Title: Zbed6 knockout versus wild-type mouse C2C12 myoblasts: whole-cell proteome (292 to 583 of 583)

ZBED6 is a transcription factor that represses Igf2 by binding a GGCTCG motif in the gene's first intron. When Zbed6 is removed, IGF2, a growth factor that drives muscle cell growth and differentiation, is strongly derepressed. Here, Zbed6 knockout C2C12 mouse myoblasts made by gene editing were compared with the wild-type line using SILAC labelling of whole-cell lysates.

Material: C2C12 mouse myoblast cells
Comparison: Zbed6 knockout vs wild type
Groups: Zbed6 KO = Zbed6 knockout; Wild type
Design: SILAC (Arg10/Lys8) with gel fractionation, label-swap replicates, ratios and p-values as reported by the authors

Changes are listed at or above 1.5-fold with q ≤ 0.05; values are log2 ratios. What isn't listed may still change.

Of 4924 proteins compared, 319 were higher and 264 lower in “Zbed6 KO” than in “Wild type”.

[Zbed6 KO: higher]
Gene,Description,Log2 fold change
Ndufs3,"NADH dehydrogenase [ubiquinone] iron-sulfur protein 3, mitochondrial",+0.9
Ndufs8,"NADH dehydrogenase [ubiquinone] iron-sulfur protein 8, mitochondrial",+0.9
Ndufb11,"NADH dehydrogenase [ubiquinone] 1 beta subcomplex subunit 11, mitochondrial",+0.9
Glrx,Glutaredoxin-1,+0.9
Slc25a1,"Tricarboxylate transport protein, mitochondrial",+0.9
Ppt1,Palmitoyl-protein thioesterase 1,+0.9
Mpc2,Mitochondrial pyruvate carrier 2,+0.9
Galc,Galactocerebrosidase,+0.9
Hnrnpdl,Heterogeneous nuclear ribonucleoprotein D-like,+0.9
Ndufb5,"NADH dehydrogenase [ubiquinone] 1 beta subcomplex subunit 5, mitochondrial",+0.9
Twf2,Twinfilin-2,+0.9
Cdh15,Cadherin-15,+0.9
Sfxn3,Sideroflexin-3,+0.9
Ganc,"Glucosidase, alpha; neutral C",+0.9
Mrc2,C-type mannose receptor 2,+0.9
Tmem126b,"Complex I assembly factor TMEM126B, mitochondrial",+0.9
Enpp3,Ectonucleotide pyrophosphatase/phosphodiesterase family member 3,+0.9
Plin2,Perilipin-2,+0.9
Paox,Peroxisomal N(1)-acetyl-spermine/spermidine oxidase,+0.9
Cnn2,Calponin-2,+0.9
Cyb5a,Cytochrome b5,+0.9
Casp7,Caspase-7,+0.9
Ndufv1,"NADH dehydrogenase [ubiquinone] flavoprotein 1, mitochondrial",+0.9
Fat1,FAT atypical cadherin 1,+0.9
Ggh,Gamma-glutamyl hydrolase,+0.9
Arsb,Arylsulfatase B,+0.9
Aamdc,Mth938 domain-containing protein,+0.9
Agpat1,1-acyl-sn-glycerol-3-phosphate acyltransferase,+0.9
Uqcrb,Cytochrome b-c1 complex subunit 7,+0.9
Coa3,"Cytochrome c oxidase assembly factor 3 homolog, mitochondrial",+0.9
Epm2aip1,EPM2A-interacting protein 1,+0.9
Ctsd,Cathepsin D,+0.9
Uqcrq,Cytochrome b-c1 complex subunit 8,+0.9
Pgghg,Protein-glucosylgalactosylhydroxylysine glucosidase,+0.9
Myo1d,Unconventional myosin-Id,+0.9
Ston1,Stonin-1,+0.9
Pla2g15,Lysosomal phospholipase A and acyltransferase,+0.9
Ikbip,IKBKB interacting protein,+0.9
Slc25a11,Mitochondrial 2-oxoglutarate/malate carrier protein,+0.9
Aldh6a1,"Methylmalonate-semialdehyde/malonate-semialdehyde dehydrogenase [acylating], mitochondrial",+0.9
Slc25a51,"Solute carrier family 25, member 51",+0.9
Nrbp2,Nuclear receptor-binding protein 2,+0.9
Letmd1,LETM1 domain-containing protein 1,+0.9
Glb1,Beta-galactosidase,+0.9
Csrp2,Cysteine and glycine-rich protein 2,+0.8
Sntb1,Beta-1-syntrophin,+0.8
Ddx50,ATP-dependent RNA helicase DDX50,+0.8
Ephb3,Ephrin type-B receptor 3,+0.8
Appl2,DCC-interacting protein 13-beta,+0.8
Naga,Alpha-N-acetylgalactosaminidase,+0.8
Atp5mg,"ATP synthase F(0) complex subunit g, mitochondrial",+0.8
Afap1l2,Actin filament-associated protein 1-like 2,+0.8
Uqcc4,Ubiquinol-cytochrome c reductase complex assembly factor 4,+0.8
Tcaf2,TRPM8 channel-associated factor 2,+0.8
Uqcrc1,"Cytochrome b-c1 complex subunit 1, mitochondrial",+0.8
Rnd3,Rho-related GTP-binding protein RhoE,+0.8
Gm10250,,+0.8
Sardh,"Sarcosine dehydrogenase, mitochondrial",+0.8
Hspg2,Basement membrane-specific heparan sulfate proteoglycan core protein,+0.8
Fhl3,Four and a half LIM domains protein 3,+0.8
Sdhb,"Succinate dehydrogenase [ubiquinone] iron-sulfur subunit, mitochondrial",+0.8
Sat2,Thialysine N-epsilon-acetyltransferase,+0.8
Atp5pb,"ATP synthase peripheral stalk subunit b, mitochondrial",+0.8
Popdc1,Popeye domain-containing protein 1,+0.8
Acaa2,"3-ketoacyl-CoA thiolase, mitochondrial",+0.8
Ctsb,Cathepsin B,+0.8
Dnase2a,Deoxyribonuclease-2-alpha,+0.8
Oxct1,"Succinyl-CoA:3-ketoacid coenzyme A transferase 1, mitochondrial",+0.8
Mettl26,Methyltransferase-like 26,+0.8
Ehd3,EH domain-containing protein 3,+0.8
Gatd3,"Glutamine amidotransferase-like class 1 domain-containing protein 3, mitochondrial",+0.8
Tomm40,Mitochondrial import receptor subunit TOM40 homolog,+0.8
Snta1,Alpha-1-syntrophin,+0.8
Ctnnal1,Alpha-catulin,+0.8
Tpp1,Tripeptidyl-peptidase 1,+0.8
Rbmxl1,"RNA binding motif protein, X-linked-like-1",+0.8
Fdxr,"NADPH:adrenodoxin oxidoreductase, mitochondrial",+0.8
Igsf3,Immunoglobulin superfamily member 3,+0.8
Hexa,Beta-hexosaminidase subunit alpha,+0.8
Cacna2d1,Voltage-dependent calcium channel subunit alpha-2/delta-1,+0.8
Ggact,Gamma-glutamylaminecyclotransferase,+0.8
B3glct,"Beta-1,3-glucosyltransferase",+0.8
Col6a3,Collagen alpha-3(VI) chain,+0.8
Hdac4,Histone deacetylase 4,+0.8
Pofut2,GDP-fucose protein O-fucosyltransferase 2,+0.8
Hyi,Putative hydroxypyruvate isomerase,+0.8
Cirbp,Cold-inducible RNA-binding protein,+0.8
Mpc1,Mitochondrial pyruvate carrier,+0.7
Pdpn,Podoplanin,+0.7
Sdhc,"Succinate dehydrogenase cytochrome b560 subunit, mitochondrial",+0.7
Asrgl1,Isoaspartyl peptidase/L-asparaginase,+0.7
Acat1,"Acetyl-CoA acetyltransferase, mitochondrial",+0.7
Slc25a10,Mitochondrial dicarboxylate carrier,+0.7
Dcxr,Dicarbonyl L-xylulose reductase,+0.7
Lrch2,Leucine-rich repeats and calponin homology (CH) domain containing 2,+0.7
Crtap,Cartilage-associated protein,+0.7
P3h1,procollagen-proline 3-dioxygenase,+0.7
Gamt,Guanidinoacetate N-methyltransferase,+0.7
Pccb,"Propionyl-CoA carboxylase beta chain, mitochondrial",+0.7
Atp5me,"ATP synthase F(0) complex subunit e, mitochondrial",+0.7
Cbr4,3-oxoacyl-[acyl-carrier-protein] reductase,+0.7
B9d1,B9 domain-containing protein 1,+0.7
Vwa5a,von Willebrand factor A domain-containing protein 5A,+0.7
Atp5po,"ATP synthase peripheral stalk subunit OSCP, mitochondrial",+0.7
Slc25a3,Solute carrier family 25 member 3,+0.7
Atp5f1b,"ATP synthase F(1) complex catalytic subunit beta, mitochondrial",+0.7
Gnao1,Guanine nucleotide-binding protein G(o) subunit alpha,+0.7
Adgrl3,Adhesion G protein-coupled receptor L3,+0.7
Hspa1b,Heat shock 70 kDa protein 1B,+0.7
Tmem11,Transmembrane protein 11,+0.7
B9d2,B9 domain-containing protein 2,+0.7
Cul5,Cullin-5,+0.7
Ndufb10,NADH dehydrogenase [ubiquinone] 1 beta subcomplex subunit 10,+0.7
Cnpy3,Protein canopy homolog 3,+0.7
Dtna,Dystrobrevin,+0.7
Ece1,Endothelin-converting enzyme 1,+0.7
Ankh,Mineralization regulator ANKH,+0.7
Mtx2,Metaxin-2,+0.7
Acy3,N-acyl-aromatic-L-amino acid amidohydrolase (carboxylate-forming),+0.7
Sdhd,"Succinate dehydrogenase [ubiquinone] cytochrome b small subunit, mitochondrial",+0.7
Afg1l,AFG1-like ATPase,+0.7
Atp5mf,"ATP synthase F(0) complex subunit f, mitochondrial",+0.7
Adk,Adenosine kinase,+0.7
Timm17a,Mitochondrial import inner membrane translocase subunit Tim17-A,+0.7
Safb,Scaffold attachment factor B,+0.7
Snx9,Sorting nexin-9,+0.7
Stat3,Signal transducer and activator of transcription 3,+0.7
Atp5f1a,"ATP synthase F(1) complex subunit alpha, mitochondrial",+0.7
Cnn3,Calponin-3,+0.7
Atp13a3,Polyamine-transporting ATPase 13A3,+0.7
Lpar1,Lysophosphatidic acid receptor 1,+0.7
Cd63,CD63 antigen,+0.7
Il6st,Interleukin-6 receptor subunit beta,+0.7
Sntb2,Beta-2-syntrophin,+0.7
Raly,HnRNP-associated with lethal yellow,+0.7
Ndufa6,NADH dehydrogenase [ubiquinone] 1 alpha subcomplex subunit 6,+0.7
Itgav,Integrin alpha-V,+0.7
Pspc1,Paraspeckle component 1,+0.7
Tmpo,"Lamina-associated polypeptide 2, isoforms beta/delta/epsilon/gamma",+0.7
Cstf3,Cleavage stimulation factor subunit 3,+0.6
Ndufs2,"NADH dehydrogenase [ubiquinone] iron-sulfur protein 2, mitochondrial",+0.6
Col5a1,Collagen alpha-1(V) chain,+0.6
Pdgfrb,Platelet-derived growth factor receptor beta,+0.6
Oxr1,Oxidation resistance protein 1,+0.6
Aldh4a1,"Delta-1-pyrroline-5-carboxylate dehydrogenase, mitochondrial",+0.6
Eri3,ERI1 exoribonuclease 3,+0.6
Sspn,Sarcospan,+0.6
Cpsf7,Cleavage and polyadenylation specificity factor subunit 7,+0.6
Bcat2,"Branched-chain-amino-acid aminotransferase, mitochondrial",+0.6
Sars2,"Serine--tRNA ligase, mitochondrial",+0.6
Btg1,Protein BTG1,+0.6
Cyc1,"Cytochrome c1, heme protein, mitochondrial",+0.6
Aldh5a1,"Succinate-semialdehyde dehydrogenase, mitochondrial",+0.6
Ivd,"Isovaleryl-CoA dehydrogenase, mitochondrial",+0.6
Cox5b,,+0.6
Fstl1,Follistatin-related protein 1,+0.6
Ndufs1,"NADH-ubiquinone oxidoreductase 75 kDa subunit, mitochondrial",+0.6
Cbx5,Chromobox protein homolog 5,+0.6
Decr1,"2,4-dienoyl-CoA reductase [(3E)-enoyl-CoA-producing], mitochondrial",+0.6
Ndufa2,NADH dehydrogenase [ubiquinone] 1 alpha subcomplex subunit 2,+0.6
Dag1,Dystroglycan 1,+0.6
Slc44a2,Choline transporter-like protein 2,+0.6
Sap18b,Histone deacetylase complex subunit SAP18,+0.6
Prep,Prolyl endopeptidase,+0.6
Rbm45,RNA-binding protein 45,+0.6
Csrp1,Cysteine and glycine-rich protein 1,+0.6
Pcca,"Propionyl-CoA carboxylase alpha chain, mitochondrial",+0.6
Ptgr1,Prostaglandin reductase 1,+0.6
Poglut3,Protein O-glucosyltransferase 3,+0.6
Tnip1,TNFAIP3-interacting protein 1,+0.6
Pik3r1,Phosphatidylinositol 3-kinase regulatory subunit alpha,+0.6
Fermt2,Fermitin family homolog 2,+0.6
Isoc2a,Isochorismatase domain-containing protein 2A,+0.6

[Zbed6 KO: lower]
Symbol,Name,Log2 fold change
Vamp8,Vesicle-associated membrane protein 8,-0.8
Larp4,La ribonucleoprotein 4,-0.8
Esd,S-formylglutathione hydrolase,-0.8
Ppid,Peptidyl-prolyl cis-trans isomerase D,-0.8
Kctd17,Potassium channel tetramerisation domain containing 17,-0.8
Atpsckmt,ATP synthase subunit C lysine N-methyltransferase,-0.8
Snx24,Sorting nexin-24,-0.8
Top2b,DNA topoisomerase 2-beta,-0.8
Clasp1,CLIP-associating protein 1,-0.8
Dis3l2,DIS3-like exonuclease 2,-0.8
Tes,Testin,-0.8
Crcp,DNA-directed RNA polymerase III subunit RPC9,-0.8
Anxa7,Annexin A7,-0.8
Trmt10a,tRNA methyltransferase 10 homolog A,-0.8
Wfs1,Wolframin,-0.8
Polr1e,Polymerase (RNA) I polypeptide E,-0.7
Samd4a,Protein Smaug homolog 1,-0.7
Mroh1,,-0.7
Slc8b1,"Solute carrier family 8 (sodium/lithium/calcium exchanger), member B1",-0.7
Aif1l,Allograft inflammatory factor 1-like,-0.7
Lama5,Laminin subunit alpha-5,-0.7
Itsn2,Intersectin 2,-0.7
Zc3hav1,,-0.7
Hypk,Huntingtin-interacting protein K,-0.7
Nudt5,ADP-sugar pyrophosphatase,-0.7
Bpgm,Bisphosphoglycerate mutase,-0.7
Tbc1d1,TBC1 domain family member 1,-0.7
Ncoa7,Nuclear receptor coactivator 7,-0.7
Rars1,"Arginine--tRNA ligase, cytoplasmic",-0.7
S100a11,Protein S100-A11,-0.7
Ltv1,Protein LTV1 homolog,-0.7
Cav2,Caveolin-2,-0.7
Ddx24,ATP-dependent RNA helicase,-0.7
Kpna2,Importin subunit alpha-1,-0.7
Ywhag,14-3-3 protein gamma,-0.7
Rheb,GTP-binding protein Rheb,-0.7
Grpel2,"GrpE protein homolog 2, mitochondrial",-0.7
Akap12,A-kinase anchor protein 12,-0.7
Gnpnat1,Glucosamine 6-phosphate N-acetyltransferase,-0.7
Dck,Deoxycytidine kinase,-0.7
Mrgprf,Mas-related G-protein coupled receptor member F,-0.7
Zmiz1,Zinc finger MIZ domain-containing protein 1,-0.7
Diap2,,-0.7
Rbm27,RNA-binding protein 27,-0.7
Pter,N-acetyltaurine hydrolase,-0.7
Shq1,Protein SHQ1 homolog,-0.7
Epg5,Ectopic P granules protein 5 homolog,-0.7
Uggt2,UDP-glucose:glycoprotein glucosyltransferase 1,-0.7
Ppp2r1b,Serine/threonine-protein phosphatase 2A 65 kDa regulatory subunit A beta isoform,-0.7
Lars1,"Leucine--tRNA ligase, cytoplasmic",-0.7
Bin1,Bin1 protein,-0.7
Rnh1,Ribonuclease inhibitor,-0.7
Chek2,Serine/threonine-protein kinase Chk2,-0.7
Znrd2,Protein ZNRD2,-0.7
Rin1,Ras and Rab interactor 1,-0.7
P10404,MLV-related proviral Env polyprotein,-0.7
Camk1,Calcium/calmodulin-dependent protein kinase type 1,-0.7
Mif,Macrophage migration inhibitory factor,-0.7
Map4k5,,-0.7
Galnt1,Polypeptide N-acetylgalactosaminyltransferase 1,-0.7
P4ha2,procollagen-proline 4-dioxygenase,-0.7
Trip10,Cdc42-interacting protein 4,-0.7
Cacybp,Calcyclin-binding protein,-0.7
Pgam1,Phosphoglycerate mutase 1,-0.7
Eif6,Eukaryotic translation initiation factor 6,-0.7
Amn1,Protein AMN1 homolog,-0.7
Akap9,A kinase anchor protein 9,-0.6
Mpp1,55 kDa erythrocyte membrane protein,-0.6
Higd1a,"HIG1 domain family, member 1A",-0.6
Rasa4,Ras GTPase-activating protein 4,-0.6
Nars1,"Asparagine--tRNA ligase, cytoplasmic",-0.6
Cndp2,Cytosolic non-specific dipeptidase,-0.6
Ankrd52,Serine/threonine-protein phosphatase 6 regulatory ankyrin repeat subunit C,-0.6
P4ha1,Prolyl 4-hydroxylase subunit alpha-1,-0.6
Rhob,Rho-related GTP-binding protein RhoB,-0.6
Lyplal1,Lysophospholipase-like protein 1,-0.6
Rap2b,Ras-related protein Rap-2b,-0.6
Naa25,"N-alpha-acetyltransferase 25, NatB auxiliary subunit",-0.6
Tuba4a,Tubulin alpha chain,-0.6
Tomm34,Mitochondrial import receptor subunit TOM34,-0.6
Slk,STE20-like serine/threonine-protein kinase,-0.6
Acot7,Cytosolic acyl coenzyme A thioester hydrolase,-0.6
Dynlt3,Dynein light chain Tctex-type 3,-0.6
Polr1a,DNA-directed RNA polymerase I subunit RPA1,-0.6
Ehd4,EH domain-containing protein 4,-0.6
Ccdc91,Coiled-coil domain-containing protein 91,-0.6
Hspa14,Heat shock 70 kDa protein 14,-0.6
Trip13,Pachytene checkpoint protein 2 homolog,-0.6
Pdap1,28 kDa heat- and acid-stable phosphoprotein,-0.6
Nfu1,"NFU1 iron-sulfur cluster scaffold homolog, mitochondrial",-0.6
Jagn1,Protein jagunal homolog 1,-0.6
Jmjd6,Bifunctional arginine demethylase and lysyl-hydroxylase JMJD6,-0.6
Macf1,"Microtubule-actin cross-linking factor 1, isoforms 6/7",-0.6
Nav1,Neuron navigator 1,-0.6
Abi1,Abl interactor 1,-0.6
Fnbp1l,Formin-binding protein 1-like,-0.6
Cpox,"Oxygen-dependent coproporphyrinogen-III oxidase, mitochondrial",-0.6
C1galt1c1,C1GALT1-specific chaperone 1,-0.6
Alkbh3,Alpha-ketoglutarate-dependent dioxygenase alkB homolog 3,-0.6
Nrbp1,Nuclear receptor-binding protein,-0.6
Add3,Gamma-adducin,-0.6
6030458C11Rik,UPF0489 protein C5orf22 homolog,-0.6
Ap4b1,AP complex subunit beta,-0.6
Thumpd3,tRNA (guanine(6)-N(2))-methyltransferase THUMP3,-0.6
Dnaaf5,Dynein axonemal assembly factor 5,-0.6
Atp7a,Copper-transporting ATPase 1,-0.6
Serpinb9,Leukocyte elastase inhibitor,-0.6
Txndc9,Thioredoxin domain-containing protein 9,-0.6
Ldha,L-lactate dehydrogenase,-0.6
Ankzf1,tRNA endonuclease ANKZF1,-0.6
Sipa1l1,Signal-induced proliferation-associated 1-like protein 1,-0.6
Bag2,BAG family molecular chaperone regulator 2,-0.6
Agl,Glycogen debranching enzyme,-0.6
Ethe1,"Persulfide dioxygenase ETHE1, mitochondrial",-0.6
Kpna4,Importin subunit alpha-3,-0.6
Cand2,Cullin-associated NEDD8-dissociated protein 2,-0.6
Spr,Sepiapterin reductase,-0.6
Sec14l1,SEC14-like protein 1,-0.6
Gpi,Glucose-6-phosphate isomerase,-0.6